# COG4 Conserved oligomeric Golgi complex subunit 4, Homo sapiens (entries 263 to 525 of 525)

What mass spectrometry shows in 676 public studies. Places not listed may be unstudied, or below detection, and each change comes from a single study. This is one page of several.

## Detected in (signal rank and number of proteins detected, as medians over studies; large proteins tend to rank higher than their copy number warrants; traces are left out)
- lung [#3600 of 8800 (3 studies, 2000 to 4200)]
- prostate cancer cells [#3500 of 8400 (2 studies, 3300 to 3700)]
- Ewing sarcoma cells [#3300 of 7300 (1 study)]
- MOLM-13 cells [#3300 of 7600 (2 studies, 3200 to 3500)]
- medulloblastoma [#3400 of 7700 (2 studies, 3300 to 3500)]
- Capan-2 cells [#2700 of 4900 (1 study)]
- breast tumor [#2500 of 4100 (5 studies, 1900 to 3100)]
- dermal microvascular endothelial cells [#3100 of 6700 (2 studies, 1600 to 4700)]
- medulloblastoma tumor [#3500 of 8300 (1 study)]
- Caco-2 cells (Homo sapiens with Severe acute respiratory syndrome coronavirus 2) [#2700 of 5100 (4 studies, 2200 to 3200)]
- LP-1 cells [#3500 of 8100 (1 study)]
- bone marrow stromal stem cells [#2300 of 3700 (1 study)]
- astrocytes (Homo sapiens with Human immunodeficiency virus 1 with Severe acute respiratory syndrome coronavirus 2) [#2900 of 5600 (1 study)]
- SiHa cells (Homo sapiens with Human papillomavirus type 16) [#2400 of 3900 (1 study)]
- MIA PaCa-2 cells [#3100 of 6500 (6 studies, 2300 to 4300)]
- CD34+ hematopoietic stem/progenitor cells [#3200 of 7000 (1 study)]
- U251 cells [#3200 of 6600 (2 studies, 2900 to 3500)]
- A549 cells [#3300 of 7300 (18 studies, middle half 2700 to 3900)]
- Caco-2 cells [#2800 of 5200 (5 studies, 1300 to 3200)]
- A375 cells [#3000 of 6100 (11 studies, middle half 2500 to 3400)]
- AsPC-1 cells [#3200 of 6700 (1 study)]
- glioblastoma cells [#3300 of 7200 (3 studies, 1600 to 3800)]
- HEK293T cells [#3200 of 6700 (24 studies, middle half 2600 to 3800)]
- esophagus [#3000 of 5900 (2 studies, 2900 to 3100)]
- PANC-1 cells [#3300 of 7200 (4 studies, 990 to 4400)]
- astrocytes (Homo sapiens with Severe acute respiratory syndrome coronavirus 2) [#2900 of 5600 (1 study)]
- K562 cells [#3300 of 6900 (17 studies, middle half 2900 to 3800)]
- IMR-90 cells [#3400 of 7500 (1 study)]
- RPMI-8226 cells [#3100 of 6200 (2 studies, 2700 to 3500)]
- A549 cells (Homo sapiens with Human adenovirus C serotype 5) [#3000 of 5600 (1 study)]
- monocyte-derived mature dendritic cells (Homo sapiens with Human alphaherpesvirus 2) [#2400 of 3800 (1 study)]
- LM3 cells [#2900 of 5300 (1 study)]
- pheochromocytoma cells [#2400 of 3600 (1 study)]
- A549 cells (Homo sapiens with Influenza A virus) [#3300 of 7100 (4 studies, 2300 to 4300)]
- skin fibroblasts [#3300 of 6800 (2 studies, 3000 to 3500)]
- neurons [#3000 of 5800 (1 study)]
- neural progenitor cells [#3400 of 7300 (3 studies, 3100 to 4300)]
- H460 cells [#3200 of 6500 (1 study)]
- NCI-H929 cells [#3700 of 8500 (1 study)]
- LNCaP AI cells [#3300 of 6700 (1 study)]
- H441 cells [#3500 of 7700 (2 studies, 3400 to 3600)]
- bone marrow mesenchymal stromal cells [#3100 of 5800 (1 study)]
- LS174T cells [#3100 of 6000 (1 study)]
- C3A cells [#2400 of 3400 (1 study)]
- U1 cells (Homo sapiens with Human immunodeficiency virus 1) [#3200 of 6400 (1 study)]
- bronchial epithelial cells (Homo sapiens with Severe acute respiratory syndrome-related coronavirus) [#3000 of 5400 (1 study)]
- NCI-H1975 cells [#3600 of 7900 (1 study)]
- double-positive cells [#3100 of 5800 (1 study)]
- nasal mucosa [#2500 of 4000 (1 study)]
- SaOS-2 cells [#3400 of 7000 (1 study)]
- cortical organoids [#3000 of 5400 (2 studies, 2600 to 3300)]
- HMC3 cells [#3700 of 8200 (1 study)]
- OKF6/TERT1 cells [#2600 of 4100 (1 study)]
- white matter [#3400 of 6900 (1 study)]
- kidney [#3000 of 5400 (2 studies, 2600 to 3400)]
- kidney tubules [#2900 of 5000 (1 study)]
- bronchial epithelial cells (Homo sapiens with Severe acute respiratory syndrome coronavirus 2) [#3000 of 5400 (1 study)]
- iPSC-derived microglia [#3300 of 6700 (2 studies, 2300 to 4400)]
- OPM-2 cells [#3700 of 8100 (1 study)]
- Hep3B2.1-7 cells [#3300 of 6600 (1 study)]
- naive pluripotent stem cells [#2700 of 4300 (1 study)]
- induced pluripotent stem cells [#3600 of 7800 (12 studies, middle half 2900 to 4200)]
- iPSC-derived dopaminergic neurons [#3900 of 8800 (1 study)]
- HFF-1 cells (Homo sapiens with Human betaherpesvirus 5) [#2900 of 5100 (1 study)]
- ileum [#2500 of 3500 (1 study)]
- granulosa cells [#3000 of 5200 (2 studies)]
- T cells [#3000 of 5100 (3 studies, 2800 to 3200)]
- HBEC3-KT cells [#2800 of 4600 (1 study)]
- bronchial epithelial cells [#3100 of 5500 (1 study)]
- HUVEC-CS cells [#3200 of 5900 (1 study)]
- PL-21 cells [#3200 of 5700 (1 study)]
- HEK293 cells [#3500 of 7100 (27 studies, middle half 2400 to 3900)]
- SK-N-SH cells (Homo sapiens with Severe acute respiratory syndrome coronavirus 2) [#2900 of 4600 (1 study)]
- WaGa cells (Homo sapiens with Merkel cell polyomavirus) [#2600 of 4000 (1 study)]
- 2-cell embryo [#3300 of 6100 (1 study)]
- peripheral blood mononuclear cells [#3300 of 6100 (4 studies, 3200 to 4400)]
- Huh7 xenograft tumor (Homo sapiens with Mus musculus) [#2800 of 4400 (1 study)]
- germinal vesicle oocytes [#3300 of 6000 (1 study)]
- trophectoderm-like cells [#3900 of 8600 (1 study)]
- MNT-1 cells [#3200 of 5800 (2 studies, 2200 to 4200)]
- HCT-15 cells [#3100 of 5400 (1 study)]
- BE(2)-C cells [#3700 of 7400 (1 study)]
- synovial fibroblasts [#3300 of 6000 (1 study)]
- H9 embryonic stem cells [#2900 of 4600 (1 study)]
- Calu-3 cells [#3700 of 7400 (2 studies, 3400 to 4000)]
- U2OS cells [#3600 of 7000 (10 studies, middle half 2600 to 4300)]
- HFF-1 cells [#3600 of 7200 (2 studies, 2800 to 4500)]
- MD55A3 cells [#3800 of 7700 (1 study)]
- HEK293T cells (Homo sapiens with Severe acute respiratory syndrome coronavirus 2) [#3100 of 5200 (1 study)]
- nasal epithelium ALI culture (Homo sapiens with Severe acute respiratory syndrome coronavirus 2) [#2800 of 4300 (1 study)]
- EA.hy926 cells [#3800 of 7900 (2 studies, 3400 to 4300)]
- AC16 cells [#3500 of 6500 (2 studies)]
- monocyte-derived macrophages [#3300 of 5800 (3 studies, 2900 to 3400)]
- SCC13 cells [#2900 of 4400 (1 study)]
- MUTZ-3 cells [#2800 of 4200 (1 study)]
- GAMG cells [#3600 of 7000 (2 studies, 3000 to 4300)]
- patient-derived glioblastoma cells [#2800 of 4100 (1 study)]
- MKL-1 cells (Homo sapiens with Merkel cell polyomavirus) [#2700 of 3900 (1 study)]
- MOLT-4 cells [#3400 of 6100 (1 study)]
- NB4 cells [#3400 of 6000 (1 study)]
- pancreatic cancer cells [#3700 of 7000 (2 studies, 3300 to 4000)]
- colorectal tumor [#3400 of 6100 (3 studies, 2300 to 3800)]
- vertebra bone marrow [#3300 of 5400 (1 study)]
- KG-1 cells [#3400 of 6000 (1 study)]
- nasal epithelium ALI culture [#2900 of 4300 (1 study)]
- telencephalic organoids [#3400 of 5900 (1 study)]
- HFFF-TERT fibroblasts (Homo sapiens with human cytomegalovirus) [#3400 of 5800 (1 study)]
- jejunal enteroids [#3700 of 6700 (1 study)]
- SKOV3-IP1 cells [#3600 of 6300 (1 study)]
- iPSC-derived macrophages [#3800 of 7200 (2 studies, 2600 to 5000)]
- N/TERT keratinocytes [#3100 of 4700 (1 study)]
- HUVEC [#3600 of 6500 (5 studies, 2100 to 4100)]
- brain microvascular endothelial cells [#3000 of 4500 (4 studies, 2600 to 3400)]
- neural stem cells [#4100 of 8400 (2 studies, 3900 to 4400)]
- jejunal mucosa [#3600 of 6400 (1 study)]
- hepatocytes [#3200 of 5200 (2 studies, 2900 to 3600)]
- SKM-1 cells [#3500 of 6000 (1 study)]
- blood outgrowth endothelial cells [#4100 of 8300 (1 study)]
- endothelial colony forming cells [#4100 of 8300 (1 study)]
- myocardium [#3500 of 6000 (1 study)]
- BT40 cells [#3100 of 4600 (1 study)]
- iPSC-derived neurons [#3900 of 7500 (4 studies, 2300 to 4100)]
- MV4-11 cells [#3800 of 7000 (4 studies, 2900 to 4200)]
- SK-OV-3 cells [#3200 of 4800 (1 study)]
- MEG-01 cells [#3900 of 7300 (2 studies, 3200 to 4700)]
- Kasumi-1 cells [#3200 of 5000 (2 studies, 2800 to 3700)]
- liver endothelial cells [#4200 of 8400 (1 study)]
- bladder cancer cell lines [#3200 of 4900 (1 study)]
- VL-17A cells [#3600 of 6100 (1 study)]
- Jurkat cells [#3800 of 6800 (11 studies, middle half 2900 to 4000)]
- aortic endothelial cells [#4300 of 8600 (1 study)]
- microglia [#3900 of 7200 (1 study)]
- cardiac endothelial cells [#4300 of 8400 (1 study)]
- NT2-D1 cells [#3200 of 4800 (1 study)]
- DU145 cells [#3700 of 6200 (2 studies, 3500 to 3900)]
- lung microvascular endothelial cells [#3200 of 4600 (1 study)]
- soleus muscle [#3600 of 5800 (1 study)]
- CD4+ T cells [#4100 of 7700 (2 studies, 4100 to 4200)]
- iPSC-derived cardiac cells [#3900 of 6800 (1 study)]
- brain endothelial cells [#4300 of 8500 (1 study)]
- liver [#3600 of 5800 (4 studies, 3200 to 4100)]
- dermal fibroblasts [#3700 of 5900 (5 studies, 1800 to 5100)]
- NCI-H292 cells [#3700 of 6000 (1 study)]
- leukemic stem/progenitor cells [#4200 of 7800 (1 study)]
- HEL92.1.7 cells [#3700 of 5800 (1 study)]
- PLB-985 cells [#3700 of 5900 (1 study)]
- ME-1 cells [#3700 of 5800 (1 study)]
- A549 cells (Homo sapiens with Influenza B virus) [#3500 of 5300 (1 study)]
- iPSC-derived midbrain progenitor cells [#3900 of 6700 (1 study)]
- interventricular septum [#3600 of 5400 (1 study)]
- pelvis bone marrow [#3600 of 5500 (1 study)]
- mobilized peripheral blood CD34+ cells [#4400 of 8300 (1 study)]
- H4 cells [#3500 of 5100 (1 study)]
- HCCLM3 cells [#3700 of 5800 (1 study)]
- iPSC-derived myoblasts [#3700 of 5700 (1 study)]
- SIG-M5 cells [#3700 of 5800 (1 study)]
- OCI-AML2 cells [#3800 of 6100 (1 study)]
- MelJuSo cells [#4000 of 6700 (1 study)]
- QBI-293 cells [#4100 of 7000 (1 study)]
- right atrium [#3500 of 5200 (1 study)]
- lung endothelial cells [#4600 of 8500 (1 study)]
- mammary xenograft tumor (Homo sapiens with Mus musculus) [#4500 of 8100 (1 study)]
- CD4+ CAR-T cells [#3600 of 5100 (1 study)]
- kidney endothelial cells [#4700 of 8500 (1 study)]
- KG-1a cells [#3900 of 6000 (1 study)]
- SD-1 cells [#3800 of 5700 (1 study)]
- pelvis [#3700 of 5400 (1 study)]
- iPSC-derived cardiomyocytes [#4100 of 6500 (3 studies, 3900 to 4200)]
- skin tumor [#4100 of 6500 (1 study)]
- breast [#4100 of 6600 (2 studies, 3200 to 5100)]
- prefrontal cortex [#4700 of 8500 (1 study)]
- proximal tubular epithelial cells [#4100 of 6400 (1 study)]
- colon cancer cells [#4000 of 6100 (1 study)]
- NCI-H2030 cells [#4100 of 6200 (1 study)]
- OCI-AML5 cells [#4000 of 5900 (1 study)]
- brain [#4100 of 6300 (1 study)]
- cultured adipocytes [#4100 of 6000 (1 study)]
- SET-2 cells [#4000 of 5900 (1 study)]
- SEM cells [#4700 of 8100 (1 study)]
- RS4;11 cells [#4000 of 5800 (1 study)]
- iPSC-derived midbrain dopaminergic neurons [#4400 of 6800 (2 studies, 4200 to 4500)]
- EBC-1 cells [#4400 of 7100 (1 study)]
- N/TERT-1 keratinocytes [#4400 of 6900 (1 study)]
- SK-MEL-2 cells [#4300 of 6600 (1 study)]
- head and neck squamous cell carcinoma tumor [#5100 of 9200 (1 study)]
- OCI-AML3 cells [#4200 of 6000 (1 study)]
- T-ALL cells [#4700 of 7500 (1 study)]
- hESC-derived organoids [#4800 of 7200 (1 study)]
- OV81.2 cells [#4800 of 7200 (1 study)]

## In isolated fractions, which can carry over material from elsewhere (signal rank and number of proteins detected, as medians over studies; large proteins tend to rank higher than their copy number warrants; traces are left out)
- SHEP21N cells, membranes [#720 of 3200 (1 study)]
- plasma cells, cell surface [#770 of 3500 (1 study)]
- brain white matter, myelin [#920 of 4600 (1 study)]
- MDA-MB-231 cells, nucleus [#1100 of 4600 (1 study)]
- Huh7 cells, cytoplasm [#1500 of 5700 (1 study)]
- fibroblasts, cytosol [#1700 of 6100 (1 study)]
- A549 cells, early endosomes (Homo sapiens with Influenza A virus) [#1900 of 7400 (1 study)]
- fibroblasts, cytosol (Homo sapiens with Murine respirovirus) [#1700 of 5900 (1 study)]
- IMR-90 cells, insoluble fraction [#1900 of 7300 (1 study)]
- fibroblasts, organelles (Homo sapiens with Murine respirovirus) [#1900 of 6700 (1 study)]

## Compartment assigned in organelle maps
- cytosol [U2OS cells]
- cytosol, including cytoskeleton [HCC827 cells]
- golgi apparatus [HEK293 cells]

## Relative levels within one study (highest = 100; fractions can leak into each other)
- ML-2 cells 100, HL-60 cells 92, THP-1 cells 86, PL-21 cells 68, down to MM6 cells 11
- SK-N-AS cells 100, CAL-33 cells 85, HEK293T cells 59, Jurkat cells 50
- SNU-387 cells 100, HepG2 cells 96, PLC/PRF/5 cells 94, Huh7 cells 83, down to Hep3B cells 48
- MCF7 cells 100, A431 cells 68, LPS141 cells 55, NCI-H2030 cells 54, down to NCI-H1975 cells 36
- SW1990 cells 100, HPAC cells 54, Panc 10.05 cells 54, PANC-1 cells 52, down to MIA PaCa-2 cells 48
- SNU-387 cells 100, HepG2 cells 95, PLC/PRF/5 cells 93, Huh7 cells 83, down to Hep3B cells 48
- fractions of neural stem cells: cytosol 100, whole 68, nucleus 21
- fractions of MDA-MB-231 cells: small extracellular vesicles 100, blebbisomes 36, motile vesicles 29, large extracellular vesicles 21

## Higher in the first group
- EBV infection (7 days) vs uninfected, in primary B cells isolated from human peripheral blood and cultured: 1.3× (n=3)
- EBV infection (14 days) vs uninfected, in primary B cells isolated from human peripheral blood and cultured: 1.4× (n=3)
- EBV infection (28 days) vs uninfected, in primary B cells isolated from human peripheral blood and cultured: 1.5× (n=3)
- triple-negative breast tumor vs matched adjacent non-tumor tissue, in surgically resected breast tissue from patients with triple-negative breast cancer: 1.8× (n=9)
- embryoid body differentiation vs undifferentiated stem cells, in embryoid bodies differentiated from human HS980 embryonic stem cells vs human HS980 embryonic stem cells: 1.5× (n=3)
- neoplastic parenchyma vs histologically healthy acinar parenchyma, in microdissected parenchymal regions of pancreas from pancreatic ductal adenocarcinoma patients: 2.2× (n=9)
- PSTK knockout vs wild type, both treated with BSO, in human HT-1080 cells: 2× (n=5)
- day 2 vs day 0 of neuronal differentiation, in H9 human embryonic stem cells differentiating into induced neurons by NGN2 induction: 1.5× (n=2)
- day 4 vs day 0 of neuronal differentiation, in H9 human embryonic stem cells differentiating into induced neurons by NGN2 induction: 1.3× (n=2)
- day 8 vs day 0 of neuronal differentiation, in H9 human embryonic stem cells differentiating into induced neurons by NGN2 induction: 1.4× (n=2)
- day 10 vs day 0 of neuronal differentiation, in H9 human embryonic stem cells differentiating into induced neurons by NGN2 induction: 1.3× (n=2)
- day 12 vs day 0 of neuronal differentiation, in H9 human embryonic stem cells differentiating into induced neurons by NGN2 induction: 1.4× (n=2)
- iPSC-derived endothelial cells (day 21) vs undifferentiated iPSCs, in human iPSC-derived endothelial cells vs human induced pluripotent stem cells: 2.2× (n=3)
- day 17 of differentiation vs day 0, in human induced pluripotent stem cells differentiated into keratinocytes in culture: 1.5× (n=5)
- day 7 of differentiation vs day 0 iPSCs, in human Ff-I01 iPSCs differentiated into hepatocyte-like cells in 2D culture: 1.4× (n=3)
- day 11 of differentiation vs day 0 iPSCs, in human Ff-I01 iPSCs differentiated into hepatocyte-like cells in 2D culture: 1.4× (n=3)
- day 13 of differentiation vs day 0 iPSCs, in human Ff-I01 iPSCs differentiated into hepatocyte-like cells in 2D culture: 1.9× (n=3)
- day 17 of differentiation vs day 0 iPSCs, in human Ff-I01 iPSCs differentiated into hepatocyte-like cells in 2D culture: 3.1× (n=2)
- day 21 of differentiation vs day 0 iPSCs, in human Ff-I01 iPSCs differentiated into hepatocyte-like cells in 2D culture: 2.5× (n=3)
- differentiation day 4 (96 h) vs proliferating myoblasts (day -1), in immortalized human KM155C25 skeletal muscle satellite cells: 1.3× (n=3)
- hepatocellular carcinoma tumor vs adjacent non-tumor tissue, in liver tissue from patients with hepatocellular carcinoma: 2.9× (n=124)
- TGF-β1 (10 days) vs untreated, in human MCF10A cells: 1.7× (n=2)
- JWJ-01-306 (5 days) vs DMSO, in human pancreatic ductal adenocarcinoma cells: 1.6× (n=3)
- sotorasib plus JWJ-01-306 vs sotorasib alone (5 days), in human pancreatic ductal adenocarcinoma cells: 1.6× (n=3)
- day 59 duct-like organoids vs day 13 pancreatic progenitors, in pancreatic cells differentiated in vitro from human embryonic stem cell line HUES8: 1.5× (n=3)
- 10 µM TBBPA vs DMSO (8 days), in in vitro differentiated human SGBS adipocytes: 1.6× (n=4)
- 2 days after wounding vs 1 day after wounding, in full-thickness skin biopsies from leg wounds of healthy older adults: 1.7× (n=14)
- 7 days after wounding vs 1 day after wounding, in full-thickness skin biopsies from leg wounds of healthy older adults: 1.5× (n=14)
- etoposide-resistant WERI-ETOR vs parental WERI-RB1, in human WERI-RB1 retinoblastoma cells: 1.7× (n=5)

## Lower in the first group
- PTGES3 CRISPRi knockdown vs control sgRNA, in human 22Rv1 prostate cancer cells expressing CRISPRi: 1.5× (n=3)
- COVID-19 patients vs healthy controls, in high-abundance-protein-depleted serum from adult humans: 2.8× (n=7)
- CerS6-Flag transfection vs empty vector, in human HEK293T cells: 1.6× (n=4)
- M1 macrophages vs monocytes, in monocyte-derived myeloid cells from healthy human blood donors vs monocytes from healthy human blood donors: 2.1× (n=3)

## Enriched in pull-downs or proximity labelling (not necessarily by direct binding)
- p62 pull-down vs IgG control, untreated cells, in anti-p62 immunoprecipitates from human A549 cells vs IgG control immunoprecipitates from human A549 cells: 4.7× (n=4)
- APEX2-ILK induced vs not induced, in streptavidin pull-downs of BN2-labeled proteins from human cells with doxycycline-inducible APEX2-ILK: 2.8× (n=3)
- wild-type Sec61b pull-down vs control pull-down, in Sec61b pull-downs from human HEK293 cells: quantified only in Sec61b WT (n=2)
- wild-type Sec61b pull-down with ER stress-inducing drug vs control pull-down, in Sec61b pull-downs from human HEK293 cells: quantified only in Sec61b WT + drug (n=2)
- E273T envelope pull-down vs control pull-down, in anti-FLAG pull-downs from human Huh7 cells expressing FLAG-tagged dengue virus envelope protein: 7.9× (n=3)
- EV RNA-tagged pull-down vs control, 3 h co-incubation, in RNA-binding protein pull-downs from human Jurkat T cells co-incubated with EVs from RBE cells: quantified only in EV RNA 3 h (n=3)
- GFP-TSPN6 pull-down vs GFP alone, in anti-GFP pull-downs from human MCF-7 cells overexpressing GFP-tagged proteins vs anti-GFP pull-downs from human MCF-7 cells overexpressing GFP: 15× (n=4)
- Flag-UBL3 pull-down vs Flag empty vector, in anti-FLAG pull-downs from human MDA-MB-231 cells: quantified only in Flag-UBL3 (n=3)
- Flag-UBL3 pull-down vs Flag-UBL3 C113/114A mutant pull-down, in anti-FLAG pull-downs from human MDA-MB-231 cells: quantified only in Flag-UBL3 (n=3)

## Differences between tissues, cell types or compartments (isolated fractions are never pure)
- late vs early endosomes, infected without amphotericin B, in Homo sapiens A549 cells: 1.6× lower (n=3)
- foreskin fibroblasts vs HS980 embryonic stem cells, in Homo sapiens: 1.5× higher (n=3)
- microsomes vs cell lysate, in human HEK293T cells expressing cleavable epitope-tagged REEP5: 1.4× lower (n=3)
- HT-29 cells vs iPSCs, in Homo sapiens: 1.3× higher (n=3)
- MoVes vs small EVs, in extracellular vesicles from human MDA-MB-231 breast cancer cells: 3.4× lower (n=3)
- nucleus vs whole cell input, in human neural stem cells: 3.2× lower (n=4)
- nucleus vs cytosol, in human neural stem cells: 4.8× lower (n=4)

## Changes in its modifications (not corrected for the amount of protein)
- S17 phosphorylation (Q9H9E3): 10% serum (10 min) vs untreated, in human cardiac myocytes (HCM) in culture: 2.9× higher (n=4)
- S6 phosphorylation (Q9H9E3): 10% serum (10 min) vs untreated, in human ML-1 cells: 2.3× lower (n=4)
- S6 phosphorylation (Q9H9E3): cisplatin for 24 h vs untreated, V5-CT45 cells, in human OVCAR5 ovarian cancer cells: 2.5× lower (n=4)
- S6 phosphorylation (Q9H9E3): okadaic acid vs untreated, in human retinal pigment epithelial cells: 1.5× lower (n=3)